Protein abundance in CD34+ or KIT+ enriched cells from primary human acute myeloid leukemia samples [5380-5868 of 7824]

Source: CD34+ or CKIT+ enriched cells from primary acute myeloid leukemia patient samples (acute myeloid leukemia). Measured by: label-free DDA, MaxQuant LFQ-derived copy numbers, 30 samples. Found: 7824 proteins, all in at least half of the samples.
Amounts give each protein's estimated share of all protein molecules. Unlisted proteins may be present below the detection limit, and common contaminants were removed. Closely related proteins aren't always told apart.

5380. SLC50A1: 0.3 ppm, detected in 21 of 30
5381. SCAI: 0.3 ppm, detected in 29 of 30
5382. SRGAP2: 0.3 ppm
5383. GCC2: 0.3 ppm
5384. POP5: 0.3 ppm, detected in 27 of 30
5385. PIK3R6: 0.3 ppm, detected in 29 of 30
5386. TCP11L1: 0.3 ppm, detected in 29 of 30
5387. CRTC1: 0.3 ppm
5388. UMAD1: 0.3 ppm, detected in 29 of 30
5389. CCNL2: 0.3 ppm
5390. FCHO1: 0.3 ppm, detected in 28 of 30
5391. PAXIP1: 0.3 ppm
5392. CCDC71L: 0.3 ppm, detected in 27 of 30
5393. ZMIZ1: 0.3 ppm
5394. ZBTB48: 0.3 ppm, detected in 29 of 30
5395. CFAP36: 0.3 ppm, detected in 27 of 30
5396. FAR1: 0.3 ppm, detected in 29 of 30
5397. RENBP: 0.3 ppm, detected in 27 of 30
5398. TXNIP: 0.29 ppm
5399. CDCA5: 0.29 ppm, detected in 23 of 30
5400. TUT4: 0.29 ppm, detected in 29 of 30
5401. TUBB1: 0.29 ppm, detected in 20 of 30
5402. FBXO6: 0.29 ppm, detected in 29 of 30
5403. BRD9: 0.29 ppm
5404. ADGB: 0.29 ppm
5405. GCFC2: 0.29 ppm
5406. MBIP: 0.29 ppm, detected in 28 of 30
5407. NOM1: 0.29 ppm
5408. PHF8: 0.29 ppm
5409. SINHCAF: 0.29 ppm, detected in 27 of 30
5410. RGL2: 0.29 ppm, detected in 29 of 30
5411. RETSAT: 0.29 ppm, detected in 29 of 30
5412. FGR: 0.29 ppm, detected in 27 of 30
5413. TSC22D1: 0.29 ppm
5414. DNLZ: 0.29 ppm
5415. ZMIZ2: 0.29 ppm
5416. HLTF: 0.29 ppm
5417. CTU1: 0.29 ppm
5418. HAUS7: 0.29 ppm, detected in 29 of 30
5419. RFXANK: 0.29 ppm, detected in 29 of 30
5420. ANKZF1: 0.29 ppm
5421. AP3M2: 0.29 ppm, detected in 28 of 30
5422. CDK19: 0.29 ppm, detected in 29 of 30
5423. CNOT4: 0.29 ppm
5424. KHNYN: 0.29 ppm, detected in 28 of 30
5425. HRAS: 0.29 ppm, detected in 29 of 30
5426. HMBOX1: 0.29 ppm, detected in 25 of 30
5427. ACD: 0.29 ppm
5428. SPRYD3: 0.29 ppm, detected in 28 of 30
5429. INAFM2: 0.29 ppm, detected in 28 of 30
5430. MSL3: 0.29 ppm
5431. ANKRD13D: 0.28 ppm
5432. TRAF6: 0.28 ppm, detected in 29 of 30
5433. WRAP53: 0.28 ppm
5434. MX1: 0.28 ppm, detected in 28 of 30
5435. MTHFR: 0.28 ppm
5436. ZNF143: 0.28 ppm
5437. PHRF1: 0.28 ppm
5438. CRTC2: 0.28 ppm, detected in 29 of 30
5439. SRCAP: 0.28 ppm
5440. ACP6: 0.28 ppm, detected in 28 of 30
5441. TLK1: 0.28 ppm, detected in 29 of 30
5442. NOP53: 0.28 ppm, detected in 29 of 30
5443. APOH: 0.28 ppm, detected in 17 of 30
5444. CFP: 0.28 ppm, detected in 24 of 30
5445. SELENOW: 0.28 ppm, detected in 19 of 30
5446. PPP2R2D: 0.28 ppm, detected in 29 of 30
5447. BAZ2A: 0.28 ppm
5448. SLC30A1: 0.28 ppm
5449. DCP2: 0.28 ppm, detected in 29 of 30
5450. PANK1: 0.28 ppm, detected in 28 of 30
5451. GDPD1: 0.28 ppm, detected in 28 of 30
5452. CCNL1: 0.28 ppm
5453. SHKBP1: 0.28 ppm, detected in 29 of 30
5454. RTN2: 0.28 ppm, detected in 26 of 30
5455. TADA1: 0.28 ppm
5456. CALCOCO2: 0.28 ppm
5457. DMXL2: 0.28 ppm, detected in 29 of 30
5458. GOLGA4: 0.28 ppm
5459. KLF13: 0.28 ppm, detected in 27 of 30
5460. LRRC8C: 0.28 ppm, detected in 28 of 30
5461. MINPP1: 0.28 ppm, detected in 28 of 30
5462. POTEF: 0.28 ppm, detected in 15 of 30
5463. SLC67A1: 0.28 ppm, detected in 26 of 30
5464. GSPT2: 0.28 ppm, detected in 28 of 30
5465. IFT20: 0.28 ppm, detected in 28 of 30
5466. DENND1C: 0.28 ppm, detected in 25 of 30
5467. FUNDC1: 0.28 ppm, detected in 15 of 30
5468. MEST: 0.28 ppm, detected in 24 of 30
5469. CRP: 0.27 ppm, detected in 17 of 30
5470. GAS7: 0.27 ppm, detected in 26 of 30
5471. KANSL3: 0.27 ppm, detected in 29 of 30
5472. C6orf47: 0.27 ppm, detected in 29 of 30
5473. OSBPL1A: 0.27 ppm, detected in 27 of 30
5474. MTMR1: 0.27 ppm
5475. BMP2K: 0.27 ppm
5476. NPRL3: 0.27 ppm
5477. NEPRO: 0.27 ppm, detected in 29 of 30
5478. DGCR8: 0.27 ppm
5479. SMG9: 0.27 ppm
5480. KDM8: 0.27 ppm, detected in 29 of 30
5481. RAPGEF6: 0.27 ppm
5482. UBP1: 0.27 ppm, detected in 28 of 30
5483. SLC2A5: 0.27 ppm, detected in 27 of 30
5484. PACSIN1: 0.27 ppm, detected in 26 of 30
5485. EYA3: 0.27 ppm
5486. TEX30: 0.27 ppm, detected in 25 of 30
5487. PRSS21: 0.27 ppm, detected in 16 of 30
5488. HSPBAP1: 0.27 ppm, detected in 29 of 30
5489. FBXL18: 0.27 ppm, detected in 29 of 30
5490. FUT4: 0.27 ppm, detected in 27 of 30
5491. TFDP2: 0.27 ppm, detected in 27 of 30
5492. LRRC41: 0.27 ppm
5493. DIPK2A: 0.27 ppm, detected in 29 of 30
5494. ITGB7: 0.27 ppm, detected in 29 of 30
5495. PPFIA1: 0.27 ppm
5496. HELZ: 0.27 ppm
5497. GPN3: 0.27 ppm, detected in 29 of 30
5498. ABCB8: 0.27 ppm, detected in 29 of 30
5499. MON2: 0.27 ppm
5500. ZKSCAN1: 0.27 ppm, detected in 27 of 30
5501. RAB39B: 0.26 ppm, detected in 21 of 30
5502. SMUG1: 0.26 ppm
5503. UBAP1: 0.26 ppm
5504. LRRC8D: 0.26 ppm
5505. DHX57: 0.26 ppm
5506. L3HYPDH: 0.26 ppm, detected in 25 of 30
5507. CCDC18: 0.26 ppm
5508. GIMAP2: 0.26 ppm, detected in 27 of 30
5509. WDR59: 0.26 ppm
5510. HAUS5: 0.26 ppm
5511. ITGB1BP1: 0.26 ppm, detected in 27 of 30
5512. NANP: 0.26 ppm, detected in 28 of 30
5513. RMND1: 0.26 ppm
5514. KIF2C: 0.26 ppm, detected in 28 of 30
5515. GUCY1B1: 0.26 ppm, detected in 23 of 30
5516. GIMAP7: 0.26 ppm, detected in 19 of 30
5517. LRRC8A: 0.26 ppm
5518. ZNF691: 0.26 ppm, detected in 28 of 30
5519. PHACTR4: 0.26 ppm
5520. CALCOCO1: 0.26 ppm
5521. TEFM: 0.26 ppm, detected in 28 of 30
5522. HEMGN: 0.26 ppm, detected in 19 of 30
5523. CASP9: 0.26 ppm, detected in 29 of 30
5524. ALG11: 0.26 ppm
5525. WDR76: 0.26 ppm, detected in 25 of 30
5526. NCOA2: 0.26 ppm
5527. IGHV4-61/IGHV4-39/IGHV4-59/…: 0.26 ppm, detected in 16 of 30
5528. ACAD10: 0.26 ppm
5529. BRPF1: 0.26 ppm
5530. PIAS4: 0.26 ppm
5531. ZC3H7B: 0.26 ppm
5532. TRPC4: 0.26 ppm, detected in 19 of 30
5533. GUF1: 0.26 ppm
5534. GPATCH1: 0.26 ppm
5535. KDM1B: 0.26 ppm
5536. LINC00869: 0.25 ppm, detected in 28 of 30
5537. TBC1D10A: 0.25 ppm, detected in 29 of 30
5538. SLC17A5: 0.25 ppm
5539. METTL15: 0.25 ppm
5540. CBX4: 0.25 ppm, detected in 28 of 30
5541. STX11: 0.25 ppm, detected in 26 of 30
5542. CEP97: 0.25 ppm
5543. PCMTD1: 0.25 ppm, detected in 29 of 30
5544. NCOA7: 0.25 ppm
5545. ARVCF: 0.25 ppm, detected in 21 of 30
5546. B3GLCT: 0.25 ppm, detected in 29 of 30
5547. CHST12: 0.25 ppm, detected in 25 of 30
5548. AP5B1: 0.25 ppm, detected in 29 of 30
5549. DTWD1: 0.25 ppm, detected in 27 of 30
5550. ORM1: 0.25 ppm, detected in 27 of 30
5551. MADD: 0.25 ppm
5552. DNMT3B: 0.25 ppm, detected in 27 of 30
5553. CC2D1B: 0.25 ppm, detected in 29 of 30
5554. RIPOR2: 0.25 ppm, detected in 29 of 30
5555. CHUK: 0.25 ppm
5556. SLC66A3: 0.25 ppm, detected in 28 of 30
5557. RINT1: 0.25 ppm
5558. MICU2: 0.25 ppm, detected in 29 of 30
5559. GIPC3: 0.25 ppm, detected in 19 of 30
5560. TOM1L2: 0.25 ppm, detected in 29 of 30
5561. DNMBP: 0.25 ppm
5562. POGK: 0.25 ppm
5563. BCAS3: 0.25 ppm
5564. CTNNBIP1: 0.25 ppm, detected in 24 of 30
5565. NEMP1: 0.25 ppm, detected in 26 of 30
5566. PATL1: 0.25 ppm
5567. COX16: 0.25 ppm, detected in 23 of 30
5568. SLC12A9: 0.25 ppm, detected in 29 of 30
5569. CARNS1: 0.25 ppm, detected in 22 of 30
5570. ACSM3: 0.25 ppm, detected in 22 of 30
5571. BIRC6: 0.25 ppm
5572. DOP1B: 0.25 ppm
5573. CD48: 0.25 ppm, detected in 18 of 30
5574. RCCD1: 0.25 ppm, detected in 29 of 30
5575. RAI1: 0.25 ppm, detected in 29 of 30
5576. NPC1: 0.25 ppm
5577. KANSL2: 0.24 ppm
5578. IGFBP7: 0.24 ppm, detected in 26 of 30
5579. NUSAP1: 0.24 ppm, detected in 26 of 30
5580. TOP3B: 0.24 ppm
5581. CYP7B1: 0.24 ppm, detected in 15 of 30
5582. SFXN5: 0.24 ppm, detected in 27 of 30
5583. PHF11: 0.24 ppm
5584. BRF1: 0.24 ppm, detected in 29 of 30
5585. DHRSX: 0.24 ppm, detected in 27 of 30
5586. NCAPD3: 0.24 ppm
5587. THBS1: 0.24 ppm, detected in 21 of 30
5588. SRD5A3: 0.24 ppm, detected in 29 of 30
5589. MCTP2: 0.24 ppm, detected in 29 of 30
5590. RASSF1: 0.24 ppm, detected in 23 of 30
5591. NATD1: 0.24 ppm, detected in 21 of 30
5592. MACO1: 0.24 ppm, detected in 28 of 30
5593. TMEM9B: 0.24 ppm, detected in 27 of 30
5594. VPS50: 0.24 ppm
5595. GTPBP8: 0.24 ppm, detected in 27 of 30
5596. PRKD3: 0.24 ppm
5597. SNX30: 0.24 ppm, detected in 28 of 30
5598. RAB22A: 0.24 ppm, detected in 27 of 30
5599. BCHE: 0.24 ppm, detected in 24 of 30
5600. ZNF813: 0.24 ppm, detected in 28 of 30
5601. GPSM1: 0.24 ppm, detected in 26 of 30
5602. DAPP1: 0.24 ppm, detected in 27 of 30
5603. TAF5L: 0.24 ppm
5604. SBF1: 0.24 ppm
5605. MEA1: 0.24 ppm, detected in 29 of 30
5606. TAF2: 0.24 ppm, detected in 29 of 30
5607. TMPPE: 0.24 ppm
5608. MAP3K4: 0.24 ppm, detected in 29 of 30
5609. ITPRID2: 0.24 ppm, detected in 29 of 30
5610. PIKFYVE: 0.24 ppm
5611. FBXO38: 0.24 ppm, detected in 29 of 30
5612. KLF16: 0.24 ppm
5613. GPR107: 0.23 ppm
5614. DENND1B: 0.23 ppm
5615. C9orf40: 0.23 ppm, detected in 21 of 30
5616. PBX3: 0.23 ppm, detected in 20 of 30
5617. DERL3: 0.23 ppm, detected in 25 of 30
5618. SLC12A4: 0.23 ppm
5619. PDCD7: 0.23 ppm, detected in 29 of 30
5620. LARP4: 0.23 ppm
5621. SLC15A4: 0.23 ppm
5622. TRAFD1: 0.23 ppm
5623. LIN37: 0.23 ppm, detected in 27 of 30
5624. RNF123: 0.23 ppm
5625. MLLT11: 0.23 ppm, detected in 18 of 30
5626. TMEM104: 0.23 ppm, detected in 23 of 30
5627. ZNF629: 0.23 ppm, detected in 28 of 30
5628. MEAK7: 0.23 ppm, detected in 29 of 30
5629. PIAS2: 0.23 ppm, detected in 29 of 30
5630. ZNF362: 0.23 ppm, detected in 29 of 30
5631. GOLGA8O: 0.23 ppm, detected in 29 of 30
5632. RAB33A: 0.23 ppm, detected in 25 of 30
5633. NKX2-2: 0.23 ppm, detected in 16 of 30
5634. PLPP6: 0.23 ppm, detected in 25 of 30
5635. TUBAL3: 0.23 ppm, detected in 29 of 30
5636. C4BPA: 0.23 ppm, detected in 21 of 30
5637. FRMD8: 0.23 ppm, detected in 28 of 30
5638. TXNDC15: 0.23 ppm, detected in 29 of 30
5639. RASA3: 0.23 ppm, detected in 28 of 30
5640. MINDY1: 0.23 ppm, detected in 29 of 30
5641. TMUB2: 0.23 ppm, detected in 29 of 30
5642. CENPH: 0.23 ppm, detected in 29 of 30
5643. KNOP1: 0.23 ppm, detected in 26 of 30
5644. RYBP: 0.23 ppm
5645. DUS2: 0.23 ppm, detected in 28 of 30
5646. HDAC7: 0.23 ppm, detected in 29 of 30
5647. AFG1L: 0.23 ppm, detected in 27 of 30
5648. MAD2L2: 0.23 ppm, detected in 28 of 30
5649. AP4M1: 0.23 ppm, detected in 29 of 30
5650. PHC3: 0.23 ppm, detected in 29 of 30
5651. CGAS: 0.23 ppm, detected in 28 of 30
5652. OGDHL: 0.23 ppm
5653. VMAC: 0.23 ppm, detected in 23 of 30
5654. ARSD: 0.23 ppm, detected in 28 of 30
5655. MTARC1: 0.23 ppm, detected in 21 of 30
5656. CCDC61: 0.23 ppm, detected in 28 of 30
5657. CHD8: 0.23 ppm, detected in 29 of 30
5658. L3MBTL2: 0.23 ppm, detected in 27 of 30
5659. SPINDOC: 0.22 ppm, detected in 24 of 30
5660. ARHGAP26: 0.22 ppm, detected in 29 of 30
5661. ECHDC2: 0.22 ppm, detected in 20 of 30
5662. MYO5A: 0.22 ppm
5663. AGTPBP1: 0.22 ppm, detected in 29 of 30
5664. PATZ1: 0.22 ppm, detected in 26 of 30
5665. ZNF592: 0.22 ppm
5666. B4GALT1: 0.22 ppm, detected in 29 of 30
5667. CHST13: 0.22 ppm, detected in 23 of 30
5668. CACTIN: 0.22 ppm
5669. TPSAB1: 0.22 ppm, detected in 21 of 30
5670. TMEM68: 0.22 ppm, detected in 27 of 30
5671. SNX4: 0.22 ppm
5672. DOCK1: 0.22 ppm
5673. CIP2A: 0.22 ppm
5674. ZMAT5: 0.22 ppm, detected in 24 of 30
5675. DENND4B: 0.22 ppm
5676. ITSN1: 0.22 ppm
5677. IP6K1: 0.22 ppm
5678. FKBPL: 0.22 ppm, detected in 29 of 30
5679. SLC30A5: 0.22 ppm
5680. CEP131: 0.22 ppm, detected in 29 of 30
5681. KLHL36: 0.22 ppm, detected in 28 of 30
5682. PAN2: 0.22 ppm
5683. GNAL: 0.22 ppm
5684. ZWILCH: 0.22 ppm, detected in 29 of 30
5685. PFKFB2: 0.22 ppm
5686. TRMT61B: 0.22 ppm
5687. SP140L: 0.22 ppm
5688. CHEK1: 0.22 ppm, detected in 26 of 30
5689. HSPA2: 0.22 ppm, detected in 26 of 30
5690. FIBIN: 0.22 ppm, detected in 19 of 30
5691. RNF14: 0.22 ppm
5692. MTG2: 0.22 ppm
5693. FLCN: 0.22 ppm
5694. ZFC3H1: 0.22 ppm
5695. SGTB: 0.22 ppm, detected in 26 of 30
5696. HHEX: 0.22 ppm, detected in 28 of 30
5697. SERPINC1: 0.22 ppm, detected in 27 of 30
5698. TCAF1: 0.22 ppm, detected in 29 of 30
5699. NSD3: 0.22 ppm
5700. MDM1: 0.22 ppm, detected in 29 of 30
5701. DPH2: 0.22 ppm, detected in 28 of 30
5702. ERBIN: 0.22 ppm
5703. SOS1: 0.22 ppm
5704. MVK: 0.22 ppm, detected in 29 of 30
5705. TCF20: 0.22 ppm
5706. SPPL2A: 0.22 ppm
5707. CFAP99: 0.22 ppm
5708. LIN9: 0.21 ppm, detected in 29 of 30
5709. EEF2K: 0.21 ppm
5710. MARS2: 0.21 ppm, detected in 29 of 30
5711. RAD9A: 0.21 ppm, detected in 29 of 30
5712. TMEM26: 0.21 ppm, detected in 24 of 30
5713. TSEN2: 0.21 ppm, detected in 29 of 30
5714. WDFY2: 0.21 ppm, detected in 28 of 30
5715. CEP135: 0.21 ppm
5716. PARG: 0.21 ppm
5717. SLFN13: 0.21 ppm, detected in 29 of 30
5718. ZNF516: 0.21 ppm
5719. JAK3: 0.21 ppm
5720. FOXJ3: 0.21 ppm, detected in 29 of 30
5721. PRKCI: 0.21 ppm
5722. ICAM1: 0.21 ppm, detected in 28 of 30
5723. ECHDC3: 0.21 ppm, detected in 23 of 30
5724. L3MBTL3: 0.21 ppm, detected in 28 of 30
5725. TAF9B: 0.21 ppm, detected in 29 of 30
5726. SERPINF2: 0.21 ppm, detected in 27 of 30
5727. FAM177A1: 0.21 ppm, detected in 28 of 30
5728. PAPSS2: 0.21 ppm, detected in 26 of 30
5729. ZNF574: 0.21 ppm, detected in 29 of 30
5730. MAFK: 0.21 ppm, detected in 24 of 30
5731. ELF2: 0.21 ppm
5732. TMEM14C: 0.21 ppm, detected in 20 of 30
5733. SLC7A6OS: 0.21 ppm, detected in 27 of 30
5734. FAM111A: 0.21 ppm
5735. ZNF618: 0.21 ppm
5736. ENAH: 0.21 ppm, detected in 19 of 30
5737. BNIP2: 0.21 ppm, detected in 28 of 30
5738. TNRC6B: 0.21 ppm
5739. ZNF524: 0.21 ppm, detected in 27 of 30
5740. CYP2S1: 0.21 ppm, detected in 18 of 30
5741. GBP4: 0.21 ppm, detected in 27 of 30
5742. MED25: 0.21 ppm
5743. TWNK: 0.21 ppm, detected in 27 of 30
5744. MPRIP: 0.21 ppm, detected in 29 of 30
5745. PARP12: 0.21 ppm
5746. CARD6: 0.21 ppm
5747. RPAIN: 0.21 ppm
5748. SETX: 0.21 ppm
5749. RTN1: 0.2 ppm, detected in 16 of 30
5750. BAP1: 0.2 ppm, detected in 28 of 30
5751. TTC39C: 0.2 ppm, detected in 29 of 30
5752. CYB561A3: 0.2 ppm, detected in 22 of 30
5753. PIGG: 0.2 ppm, detected in 29 of 30
5754. FLYWCH1: 0.2 ppm
5755. MGAT3: 0.2 ppm, detected in 27 of 30
5756. LYSMD3: 0.2 ppm, detected in 26 of 30
5757. PANK2: 0.2 ppm
5758. PFKFB3: 0.2 ppm, detected in 26 of 30
5759. DDO: 0.2 ppm, detected in 22 of 30
5760. FBXW9: 0.2 ppm, detected in 27 of 30
5761. MKNK1: 0.2 ppm, detected in 28 of 30
5762. NFRKB: 0.2 ppm
5763. RPS6KA2: 0.2 ppm
5764. HDAC10: 0.2 ppm, detected in 28 of 30
5765. IFT74: 0.2 ppm, detected in 26 of 30
5766. TPX2: 0.2 ppm, detected in 23 of 30
5767. C2orf69: 0.2 ppm, detected in 29 of 30
5768. RILPL1: 0.2 ppm, detected in 17 of 30
5769. TMEM161A: 0.2 ppm, detected in 28 of 30
5770. COA1: 0.2 ppm, detected in 25 of 30
5771. VPS37C: 0.2 ppm, detected in 28 of 30
5772. ST3GAL4: 0.2 ppm, detected in 19 of 30
5773. ZNF668: 0.2 ppm
5774. PIAS1: 0.2 ppm
5775. UBR2: 0.2 ppm
5776. D2HGDH: 0.2 ppm, detected in 28 of 30
5777. DNM1: 0.2 ppm, detected in 23 of 30
5778. FUOM: 0.2 ppm, detected in 22 of 30
5779. CUEDC2: 0.2 ppm, detected in 25 of 30
5780. INPP4B: 0.2 ppm, detected in 18 of 30
5781. ARID4B: 0.2 ppm
5782. RMI2: 0.2 ppm, detected in 24 of 30
5783. GTF3A: 0.2 ppm, detected in 27 of 30
5784. ATG101: 0.2 ppm, detected in 27 of 30
5785. PRG4: 0.2 ppm, detected in 26 of 30
5786. ACTMAP: 0.2 ppm, detected in 28 of 30
5787. FOSL2: 0.2 ppm, detected in 27 of 30
5788. TAF13: 0.2 ppm, detected in 28 of 30
5789. NDC80: 0.2 ppm
5790. KRT8: 0.2 ppm, detected in 25 of 30
5791. CWF19L2: 0.2 ppm
5792. ZNRF2: 0.2 ppm, detected in 27 of 30
5793. RAD54L2: 0.2 ppm, detected in 28 of 30
5794. NSD2: 0.19 ppm, detected in 29 of 30
5795. HAUS8: 0.19 ppm, detected in 28 of 30
5796. RELCH: 0.19 ppm
5797. NDOR1: 0.19 ppm
5798. FANCD2: 0.19 ppm
5799. JADE2: 0.19 ppm, detected in 26 of 30
5800. GIMAP6: 0.19 ppm, detected in 25 of 30
5801. BBX: 0.19 ppm, detected in 28 of 30
5802. EMSY: 0.19 ppm
5803. NEU1: 0.19 ppm, detected in 28 of 30
5804. AFMID: 0.19 ppm, detected in 29 of 30
5805. CEP250: 0.19 ppm
5806. ZNF280C: 0.19 ppm, detected in 28 of 30
5807. CTU2: 0.19 ppm
5808. CHPF2: 0.19 ppm, detected in 29 of 30
5809. EXTL2: 0.19 ppm, detected in 28 of 30
5810. CP: 0.19 ppm
5811. KDM5A: 0.19 ppm
5812. SNRNP35: 0.19 ppm, detected in 28 of 30
5813. POLR3K: 0.19 ppm, detected in 25 of 30
5814. S1PR4: 0.19 ppm, detected in 29 of 30
5815. SCYL3: 0.19 ppm
5816. LPIN1: 0.19 ppm
5817. EOGT: 0.19 ppm, detected in 27 of 30
5818. CENPQ: 0.19 ppm, detected in 28 of 30
5819. TMEM50B: 0.19 ppm, detected in 26 of 30
5820. TMEM201: 0.19 ppm, detected in 29 of 30
5821. HBM: 0.19 ppm, detected in 15 of 30
5822. NFATC3: 0.19 ppm, detected in 29 of 30
5823. SPINK5: 0.19 ppm, detected in 26 of 30
5824. ZNF131: 0.19 ppm
5825. NCOA3: 0.19 ppm
5826. TSC22D2: 0.19 ppm
5827. XXYLT1: 0.19 ppm, detected in 26 of 30
5828. BAIAP2: 0.19 ppm, detected in 25 of 30
5829. R3HCC1: 0.19 ppm
5830. ARHGAP10: 0.19 ppm, detected in 27 of 30
5831. WDR73: 0.19 ppm, detected in 24 of 30
5832. ZER1: 0.19 ppm
5833. DDX60: 0.19 ppm
5834. AHR: 0.19 ppm, detected in 24 of 30
5835. IFRD2: 0.19 ppm
5836. MEF2C: 0.19 ppm, detected in 25 of 30
5837. APLF: 0.19 ppm, detected in 27 of 30
5838. ZNF281: 0.19 ppm, detected in 28 of 30
5839. TCF4: 0.19 ppm, detected in 27 of 30
5840. REEP6: 0.19 ppm
5841. TENT2: 0.19 ppm
5842. AHCYL2: 0.19 ppm, detected in 29 of 30
5843. DYM: 0.19 ppm, detected in 29 of 30
5844. ZFYVE21: 0.19 ppm, detected in 22 of 30
5845. TOR3A: 0.19 ppm, detected in 26 of 30
5846. AGFG2: 0.19 ppm, detected in 29 of 30
5847. IKBKE: 0.19 ppm, detected in 28 of 30
5848. HPS3: 0.19 ppm
5849. EP300: 0.19 ppm
5850. SAMD9L: 0.19 ppm, detected in 29 of 30
5851. KIAA1191: 0.19 ppm, detected in 26 of 30
5852. KMT2D: 0.19 ppm
5853. NHSL2: 0.18 ppm, detected in 26 of 30
5854. EEF1AKMT2: 0.18 ppm, detected in 26 of 30
5855. C16orf86: 0.18 ppm, detected in 29 of 30
5856. RGPD3: 0.18 ppm, detected in 28 of 30
5857. IFNGR1: 0.18 ppm, detected in 29 of 30
5858. HPS5: 0.18 ppm
5859. BLTP2: 0.18 ppm
5860. LIPT2: 0.18 ppm, detected in 26 of 30
5861. CPT1B: 0.18 ppm, detected in 29 of 30
5862. NCF1: 0.18 ppm, detected in 22 of 30
5863. DAB2: 0.18 ppm, detected in 28 of 30
5864. DRAM2: 0.18 ppm, detected in 21 of 30
5865. CHAF1A: 0.18 ppm, detected in 28 of 30
5866. YTHDC2: 0.18 ppm
5867. CPTP: 0.18 ppm, detected in 27 of 30
5868. WDR24: 0.18 ppm, detected in 29 of 30